**Underground versus aerial pegs (gynophores) of field-grown peanut, Arachis hypogaea cultivar Huayu 25 [1-189 of 379]**

Peanut is geocarpic: after an above-ground flower is fertilized, its gynophore (peg) grows downward and drives the young ovary into the soil, where the pod develops. Pegs that had been in the soil for five days were compared with pegs still growing in the air on field-grown plants of the cultivar Huayu 25. Entering the soil exposes the peg to darkness, mechanical resistance and soil microbes.

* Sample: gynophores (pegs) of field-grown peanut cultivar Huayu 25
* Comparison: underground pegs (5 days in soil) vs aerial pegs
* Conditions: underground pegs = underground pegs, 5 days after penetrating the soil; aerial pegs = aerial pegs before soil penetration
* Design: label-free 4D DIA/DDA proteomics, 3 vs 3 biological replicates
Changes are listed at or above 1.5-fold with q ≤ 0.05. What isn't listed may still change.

Of 5688 proteins compared, 246 were higher and 133 lower in “underground pegs” than in “aerial pegs”.

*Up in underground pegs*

| symbol | protein name | fold | replicates agreeing |
| --- | --- | --- | --- |
| Ahy_A03g015616 | Peroxidase | 40-fold | 3/3 |
| chi2 | Chitinase (Class II) | 36-fold | 3/3 |
| Ahy_B06g084679 | Omega-hydroxypalmitate O-feruloyl transferase(predicted) | 16-fold | 3/3 |
| Ahy_B01g054981 | Cytokinin dehydrogenase | 16-fold | 3/3 |
| Ahy_A02g005282 | Cytochrome P450 76C4(predicted) | 15-fold | 3/3 |
| Ahy_B01g055429 | Bet v I type allergen(predicted) | 13-fold | 3/3 |
| Ahy_A06g029002 | Peroxidase | 11-fold | 3/3 |
| Ahy_A01g004870 | Lipase_GDSL domain-containing protein | 10-fold | 3/3 |
| Ahy_A06g030897 | Ubiquitin-like domain-containing protein | 8-fold | 3/3 |
| Ahy_B04g070142 | (1->3)-beta-glucan endohydrolase | 7.6-fold | 3/3 |
| Ahy_A07g031565 | Alcohol dehydrogenase-like 7 isoform B(predicted) | 7.4-fold | 3/3 |
| Ahy_B10g100994 | Secretory carrier-associated membrane protein | 7.4-fold | 3/3 |
| Ahy_A08g039956 | Peroxidase | 6.9-fold | 3/3 |
| Ahy_A10g049905 | Abhydrolase_3 domain-containing protein | 6.8-fold | 3/3 |
| Ahy_A05g023361 | Fe2OG dioxygenase domain-containing protein | 6.3-fold | 3/3 |
| Ahy_B06g081358 | Germin-like protein | 5.8-fold | 3/3 |
| Ahy_Scaffold8g108416 | Brix domain-containing protein | 5.4-fold | 3/3 |
| Ahy_B05g073841 | BZIP domain-containing protein | 5.4-fold | 3/3 |
| Ahy_A03g016312 | Putative caffeine synthase 4 (Fragment)(predicted) | 5.2-fold | 3/3 |
| Ahy_B10g103957 | Peroxidase | 5.2-fold | 3/3 |
| Ahy_B03g061674 | FAS1 domain-containing protein | 5.1-fold | 3/3 |
| Ahy_B10g101019 | WAPL domain-containing protein(predicted) | 4.9-fold | 3/3 |
| Ahy_B08g093316 | Peroxidase | 4.9-fold | 3/3 |
| Ahy_B08g092334 | Bulb-type lectin domain-containing protein(predicted) | 4.6-fold | 3/3 |
| Ahy_A01g001027 | Bet_v_1 domain-containing protein | 4.5-fold | 3/3 |
| Ahy_B10g100823 | SCP domain-containing protein | 4.2-fold | 3/3 |
| Ahy_B01g055598 | Bet v I type allergen(predicted) | 4.1-fold | 3/3 |
| Ahy_B03g068146 | NAD(P)H dehydrogenase (quinone) | 4-fold | 3/3 |
| Ahy_B05g078140 | ZnMc domain-containing protein | 4-fold | 3/3 |
| Ahy_A04g018866 | Peroxidase | 3.9-fold | 3/3 |
| Ahy_A07g031300 | Protein-methionine-S-oxide reductase | 3.8-fold | 3/3 |
| Ahy_A09g043440 | SEO_N domain-containing protein(predicted) | 3.7-fold | 3/3 |
| Ahy_B10g106467 | Isoliquiritigenin 2'-O-methyltransferase isoform A(predicted) | 3.7-fold | 3/3 |
| Ahy_A03g016883 | 4-hydroxy-3-methylbut-2-en-1-yl diphosphate synthase (Ferredoxin), chloroplastic (Fragment)(predicted) | 3.7-fold | 3/3 |
| Ahy_A02g005035 | Hydroxyisourate hydrolase isoform A(predicted) | 3.6-fold | 3/3 |
| Ahy_B06g084007 | Glycosyltransferase | 3.5-fold | 3/3 |
| Ahy_A06g027608 | Germin-like protein | 3.5-fold | 3/3 |
| Ahy_B09g097781 | Protein SIEVE ELEMENT OCCLUSION B | 3.5-fold | 3/3 |
| Ahy_A03g013818 | Epimerase domain-containing protein | 3.4-fold | 3/3 |
| Ahy_A03g011713 | MFS domain-containing protein | 3.4-fold | 3/3 |
| Ahy_B04g073237 | KH domain-containing protein(predicted) | 3.4-fold | 3/3 |
| Ahy_A01g001621 | Cytokinin dehydrogenase | 3.3-fold | 3/3 |
| Ahy_B10g105209 | isoaspartyl peptidase/L-asparaginase(predicted) | 3.3-fold | 3/3 |
| Ahy_A07g037252 | Bulb-type lectin domain-containing protein(predicted) | 3.3-fold | 3/3 |
| Ahy_B04g069413 | TPT domain-containing protein | 3.3-fold | 3/3 |
| Ahy_B03g064308 | Dirigent protein | 3.3-fold | 3/3 |
| Ahy_A08g039230 | Glyco_hydro_18 domain-containing protein | 3.2-fold | 3/3 |
| Ahy_B01g052770 | Caffeoyl-CoA O-methyltransferase (Fragment)(predicted) | 3.2-fold | 3/3 |
| Ahy_B10g106563 | Putative glutathione S-transferase(predicted) | 3.2-fold | 3/3 |
| Ahy_B08g090258 | Bet_v_1 domain-containing protein | 3-fold | 3/3 |
| Ahy_A09g045486 | Lipoxygenase | 3-fold | 3/3 |
| Ahy_B03g066470 | NAD(P)H dehydrogenase (quinone) | 3-fold | 3/3 |
| Ahy_B06g085115 | Glycosyltransferase | 2.9-fold | 3/3 |
| Ahy_A06g027395 | Lipoxygenase | 2.8-fold | 3/3 |
| Ahy_A08g040321 | Clustered mitochondria protein homolog | 2.8-fold | 3/3 |
| Ahy_B03g061677 | Putative glutathione S-transferase(predicted) | 2.8-fold | 3/3 |
| Ahy_B03g065287 | Tau class glutathione S-transferase(predicted) | 2.8-fold | 3/3 |
| Ahy_Scaffold5g107794 | Peptidase A1 domain-containing protein | 2.7-fold | 3/3 |
| Ahy_A06g026521 | Peptidase A1 domain-containing protein | 2.7-fold | 3/3 |
| Ahy_B04g069392 | Peptidase A1 domain-containing protein | 2.7-fold | 3/3 |
| Ahy_B04g071400 | Peroxidase | 2.6-fold | 3/3 |
| Ahy_A02g009450 | NAD(P)-binding rossmann-fold protein(predicted) | 2.6-fold | 3/3 |
| Ahy_B10g100380 | Chitinase | 2.6-fold | 3/3 |
| Ahy_A10g046825 | AMP-binding domain-containing protein | 2.6-fold | 3/3 |
| Ahy_A07g033906 | Acyl-[acyl-carrier-protein] desaturase | 2.5-fold | 3/3 |
| Ahy_B09g099541 | Chalcone-flavonone isomerase family protein | 2.5-fold | 3/3 |
| Ahy_A02g005352 | Epimerase domain-containing protein | 2.5-fold | 3/3 |
| Ahy_B05g074359 | Kunitz inhibitor ST1-like protein(predicted) | 2.5-fold | 3/3 |
| Ahy_B05g078971 | Osmotin-like protein OSM34 (Fragment)(predicted) | 2.5-fold | 3/3 |
| Ahy_A07g033407 | Peptidase A1 domain-containing protein | 2.5-fold | 3/3 |
| Ahy_A02g005205 | Peptidase A1 domain-containing protein(predicted) | 2.4-fold | 3/3 |
| Ahy_A04g021276 | Peptidase A1 domain-containing protein | 2.4-fold | 3/3 |
| Ahy_A01g003917 | Fe2OG dioxygenase domain-containing protein | 2.4-fold | 3/3 |
| Ahy_A05g022942 | PB1 domain-containing protein | 2.3-fold | 3/3 |
| Ahy_B10g101275 | Peroxidase | 2.3-fold | 3/3 |
| Ahy_A08g040377 | DUF295 domain-containing protein(predicted) | 2.3-fold | 3/3 |
| Ahy_A09g042531 | ABC transporter domain-containing protein | 2.3-fold | 3/3 |
| Ahy_A02g005060 | ABC transporter C family member 4 isoform A(predicted) | 2.3-fold | 3/3 |
| Ahy_A06g028485 | Xyloglucan endotransglucosylase/hydrolase | 2.3-fold | 3/3 |
| Ahy_A08g039016 | Chitinase | 2.2-fold | 3/3 |
| Ahy_B03g068184 | Endochitinase PR4 (Fragment)(predicted) | 2.2-fold | 3/3 |
| Ahy_A02g006472 | Transcription factor SCREAM2(predicted) | 2.2-fold | 3/3 |
| Ahy_B06g085662 | HpcH_HpaI domain-containing protein | 2.2-fold | 3/3 |
| Ahy_A05g022905 | Glutathione S-transferase(predicted) | 2.2-fold | 3/3 |
| Ahy_A04g021665 | YTH domain-containing protein | 2.2-fold | 3/3 |
| Ahy_Scaffold6g108211 | Ara h 8 allergen isoform | 2.2-fold | 3/3 |
| Ahy_A07g031745 | Bet_v_1 domain-containing protein | 2.2-fold | 3/3 |

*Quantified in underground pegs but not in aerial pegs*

| gene | description | replicates detected |
| --- | --- | --- |
| Ahy_B10g101017 | Polyphenol oxidase, chloroplastic(predicted) | 3/3 |
| Ahy_B04g070007 | Resveratrol synthase(predicted) | 3/3 |
| Ahy_A01g004317 | Laccase | 3/3 |
| Ahy_Scaffold1g107478 | PKS_ER domain-containing protein | 3/3 |
| Ahy_B10g105942 | Endo-1,3(4)-beta-glucanase | 3/3 |
| Ahy_A06g029640 | Omega-hydroxypalmitate O-feruloyl transferase (Fragment)(predicted) | 3/3 |
| Ahy_A09g043228 | MFS domain-containing protein | 3/3 |
| Ahy_A05g022557 | 2-methylene-furan-3-one reductase(predicted) | 3/3 |
| Ahy_A05g024121 | Probable 6-phosphogluconolactonase | 3/3 |
| Ahy_B03g063592 | Alginate_lyase2 domain-containing protein | 3/3 |
| Ahy_B01g051779 | Asparagine synthetase [glutamine-hydrolyzing] | 3/3 |
| Ahy_A05g024608 | MBD domain-containing protein(predicted) | 3/3 |
| Ahy_B04g070356 | Phosphogluconate dehydrogenase (NADP(+)-dependent, decarboxylating) | 3/3 |
| Ahy_B10g106469 | Isoliquiritigenin 2'-O-methyltransferase isoform A(predicted) | 3/3 |

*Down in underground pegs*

| gene | protein name | fold | replicates agreeing |
| --- | --- | --- | --- |
| Ahy_B10g105994 | Lipase_GDSL domain-containing protein | 8.5-fold | 3/3 |
| Ahy_A03g014892 | BURP domain-containing protein | 4.6-fold | 3/3 |
| Ahy_B10g105031 | BURP domain-containing protein | 4-fold | 3/3 |
| Ahy_A07g034694 | Tubulin beta chain | 3.5-fold | 3/3 |
| Ahy_A04g017918 | Tyrosinase_Cu-bd domain-containing protein | 3.3-fold | 3/3 |
| Ahy_A09g046191 | Protein DETOXIFICATION | 3.3-fold | 3/3 |
| Ahy_A05g023487 | Nuclear pore complex protein GP210 isoform A(predicted) | 3.2-fold | 3/3 |
| Ahy_B03g062756 | BURP domain-containing protein | 3.1-fold | 3/3 |
| Ahy_A07g034719 | Lipase_GDSL domain-containing protein | 3.1-fold | 3/3 |
| Ahy_B10g101156 | GDSL esterase/lipase At1g28600 family(predicted) | 2.7-fold | 3/3 |
| Ahy_A08g039490 | Vacuolar protein-sorting-associated protein 4(predicted) | 2.7-fold | 3/3 |
| Ahy_A09g042397 | Putative early light induced protein (Fragment)(predicted) | 2.7-fold | 3/3 |
| Ahy_A05g023908 | Subtilisin-like protease SBT1.3(predicted) | 2.7-fold | 3/3 |
| Ahy_A06g027596 | Lipase_GDSL domain-containing protein | 2.7-fold | 3/3 |
| Ahy_A10g051274 | Putative GDSL-like lipase acylhydrolase protein(predicted) | 2.6-fold | 3/3 |
| Ahy_B02g059072 | Putative very-long-chain 3-oxoacyl-CoA reductase(predicted) | 2.5-fold | 3/3 |
| Ahy_A03g016181 | Hydroxymethylbilane synthase | 2.5-fold | 3/3 |
| Ahy_B04g070834 | Carboxypeptidase | 2.4-fold | 3/3 |
| Ahy_A07g032010 | SHSP domain-containing protein | 2.4-fold | 3/3 |
| Ahy_B03g063395 | Putative PDZ domain, tetratricopeptide-like helical domain-containing protein(predicted) | 2.3-fold | 3/3 |
| Ahy_A01g001634 | Nucleosome assembly protein isoform A(predicted) | 2.3-fold | 3/3 |
| Ahy_A10g048462 | Methyltransf_2 domain-containing protein | 2.2-fold | 3/3 |
| Ahy_A09g042614 | Cytochrome P450 77A3(predicted) | 2.2-fold | 3/3 |
| Ahy_A08g037523 | Mannan endo-1,4-beta-mannosidase | 2.2-fold | 3/3 |
| Ahy_A10g051153 | Lipase_GDSL domain-containing protein | 2.1-fold | 3/3 |
| Ahy_A03g012332 | Fe2OG dioxygenase domain-containing protein | 2.1-fold | 3/3 |
| Ahy_B03g068743 | Peptidylprolyl isomerase | 2.1-fold | 3/3 |
| Ahy_A02g008160 | Putative very-long-chain 3-oxoacyl-CoA reductase(predicted) | 2-fold | 3/3 |
| GATB | Glutamyl-tRNA(Gln) amidotransferase subunit B, chloroplastic/mitochondrial | 2-fold | 3/3 |
| Ahy_A07g031689 | Lipase_GDSL domain-containing protein | 2-fold | 3/3 |
| Ahy_B03g066722 | Glycosyltransferase | 2-fold | 3/3 |
| Ahy_B03g068853 | J domain-containing protein | 2-fold | 3/3 |
| Ahy_A01g004548 | HATPase_c domain-containing protein | 2-fold | 3/3 |
| Ahy_A02g006708 | Beta-glucosidase(predicted) | 2-fold | 3/3 |
| Ahy_A10g047692 | BHLH domain-containing protein | 2-fold | 3/3 |
| Ahy_B09g095085 | IAA-amino acid hydrolase ILR1-like 4 isoform C(predicted) | 1.9-fold | 3/3 |
| Ahy_B03g063509 | Ras-related protein Rab7(predicted) | 1.9-fold | 3/3 |
| Ahy_A04g019925 | Carboxypeptidase | 1.9-fold | 3/3 |
| Ahy_B09g095435 | Kunitz-type trypsin inhibitor | 1.9-fold | 3/3 |
| Ahy_A03g010349 | isoflavone 3'-hydroxylase(predicted) | 1.9-fold | 3/3 |
| Ahy_A05g024219 | X8 domain-containing protein | 1.9-fold | 3/3 |
| Ahy_A05g023640 | Glycoside hydrolase family 1 protein(predicted) | 1.9-fold | 3/3 |
| Ahy_A05g021838 | Membrin(predicted) | 1.9-fold | 3/3 |
| Ahy_A04g021525 | Glutathione S-transferase(predicted) | 1.9-fold | 3/3 |
| Ahy_B09g099546 | 3-ketoacyl-CoA synthase | 1.9-fold | 3/3 |
| Ahy_B01g052515 | SCP domain-containing protein | 1.9-fold | 3/3 |
| Ahy_A05g023873 | DUF89 domain-containing protein | 1.9-fold | 3/3 |
| Ahy_A06g026208 | Lipase_GDSL domain-containing protein | 1.8-fold | 3/3 |
| Ahy_A02g006882 | Protein DEFECTIVE IN EXINE FORMATION 1 isoform A(predicted) | 1.8-fold | 3/3 |
| Ahy_A02g005770 | Protein PROTON GRADIENT REGULATION 5, chloroplastic(predicted) | 1.8-fold | 3/3 |
| Ahy_A08g037959 | molybdate-anion transporter(predicted) | 1.8-fold | 3/3 |
| Ahy_B02g061483 | Non-specific lipid-transfer protein | 1.8-fold | 3/3 |
| MOCS3 | Adenylyltransferase and sulfurtransferase MOCS3 | 1.8-fold | 3/3 |
| Ahy_A05g025363 | Bet_v_1 domain-containing protein | 1.8-fold | 3/3 |
| Ahy_A08g039114 | Aldehyde dehydrogenase | 1.8-fold | 3/3 |
| Ahy_B03g061793 | Peptidylprolyl isomerase | 1.8-fold | 3/3 |
| Ahy_B03g063189 | SHSP domain-containing protein | 1.8-fold | 3/3 |
| Ahy_A07g032196 | SHSP domain-containing protein | 1.8-fold | 3/3 |
| Ahy_B01g053834 | Monocopper oxidase-like protein SKU5 isoform A(predicted) | 1.8-fold | 3/3 |
| Ahy_A03g011814 | Glycosyltransferase | 1.8-fold | 3/3 |
| Ahy_A09g044816 | Calreticulin | 1.8-fold | 3/3 |
| Ahy_B05g073940 | Putative acetyltransferase At3g50280 family(predicted) | 1.8-fold | 3/3 |
| Ahy_A03g015165 | Glycosyltransferase | 1.8-fold | 3/3 |
| Ahy_B08g094454 | Carboxypeptidase(predicted) | 1.8-fold | 3/3 |
| Ahy_A03g012679 | HATPase_c domain-containing protein | 1.7-fold | 3/3 |
| Ahy_B07g088214 | Lipase_GDSL domain-containing protein | 1.7-fold | 3/3 |
| Ahy_A04g017387 | PMR5N domain-containing protein | 1.7-fold | 3/3 |
| Ahy_A08g037662 | HATPase_c domain-containing protein | 1.7-fold | 3/3 |
| Ahy_B05g074351 | Glycoside hydrolase family 1 protein(predicted) | 1.7-fold | 3/3 |
| Ahy_A04g017665 | BHLH domain-containing protein | 1.7-fold | 3/3 |
| Ahy_B06g086060 | 30S ribosomal protein S9(predicted) | 1.7-fold | 3/3 |
| Ahy_B09g095022 | GDSL esterase/lipase APG | 1.7-fold | 3/3 |
| Ahy_B06g083832 | Protein DETOXIFICATION(predicted) | 1.7-fold | 3/3 |
| Ahy_B08g094242 | Aldehyde dehydrogenase | 1.7-fold | 2/2 |
| Ahy_A10g049933 | S1 motif domain-containing protein | 1.7-fold | 3/3 |
| Ahy_B03g068844 | Chitinase | 1.7-fold | 3/3 |
| Ahy_B02g059269 | glutathione S-transferase L3(predicted) | 1.7-fold | 3/3 |
| Ahy_A10g050211 | Nucleoporin NDC1(predicted) | 1.7-fold | 3/3 |
| Ahy_A09g045601 | Germin-like protein | 1.7-fold | 3/3 |
| Ahy_A07g037256 | GrpE protein homolog | 1.7-fold | 3/3 |
| Ahy_A02g006168 | Abhydrolase_3 domain-containing protein | 1.7-fold | 3/3 |
| Ahy_B04g069241 | Transmembrane 9 superfamily member | 1.7-fold | 3/3 |
| Ahy_B10g101147 | Mg-protoporphyrin IX chelatase | 1.7-fold | 3/3 |
| Ahy_B09g100136 | Geraniol 8-hydroxylase | 1.7-fold | 3/3 |
| Ahy_B08g090255 | Bet_v_1 domain-containing protein | 1.7-fold | 3/3 |
| Ahy_A07g033600 | GrpE protein homolog | 1.6-fold | 3/3 |
| Ahy_A04g020875 | GLTP domain-containing protein | 1.6-fold | 3/3 |

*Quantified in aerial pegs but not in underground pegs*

| gene name | protein | replicates detected |
| --- | --- | --- |
| Ahy_A05g023503 | Putative proton-dependent oligopeptide transporter family, major facilitator superfamily(predicted) | 3/3 |

Proteins that rise in the underground pegs are dominated by defense and cell-wall reinforcement. They include several peroxidases, a class II chitinase, Bet v 1-type pathogenesis-related proteins, beta-glucanases and a suberin-related feruloyl transferase, along with cytokinin dehydrogenase. Polyphenol oxidase, resveratrol synthase and a laccase are detected only underground, while BURP-domain proteins and several GDSL lipases fall; because the buried pegs touched soil, part of the defense response may reflect microbial contact or wounding, not development alone.